== Mus musculus Ankrd33b Ankyrin repeat domain-containing protein 33B ==

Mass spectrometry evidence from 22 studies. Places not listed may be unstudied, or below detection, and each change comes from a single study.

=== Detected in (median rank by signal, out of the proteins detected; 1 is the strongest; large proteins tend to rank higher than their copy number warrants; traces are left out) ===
- retina | no. 1800 of 4500 (8 studies, middle half 970 to 2300)
- neural retina | no. 2800 of 6200 (2 studies, 2700 to 2800)
- glomerulus | no. 4200 of 6300 (1 study)
- cytotoxic T cells | no. 4500 of 6800 (2 studies, 4300 to 4700)
- cerebral cortex | no. 5000 of 7500 (2 studies, 4000 to 5900)
- MIN6 cells | no. 5300 of 8300 (1 study)
- kidney glomerulus | no. 5800 of 8800 (1 study)
- glomeruli | no. 6300 of 9700 (1 study)
- lung | no. 6400 of 9700 (1 study)

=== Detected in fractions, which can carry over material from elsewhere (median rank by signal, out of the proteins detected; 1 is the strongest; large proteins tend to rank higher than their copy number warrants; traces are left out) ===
- retina photoreceptor segments, photoreceptor segments | no. 540 of 3000 (1 study)
- retina, membranes | no. 1200 of 4200 (1 study)

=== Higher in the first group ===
- immortalized adult-derived mouse microglial (IMG) cells; LPS (24 h) vs untreated, in wild type cells: 2.8x (n=3)

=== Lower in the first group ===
- liver of mice; Coasy ASO vs control ASO, both on CDAHFD: 1.9x (n=6)

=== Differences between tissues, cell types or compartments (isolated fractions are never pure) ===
- Mus musculus; outer nuclear layer vs photoreceptor segments, in control mice: 15x lower (n=6)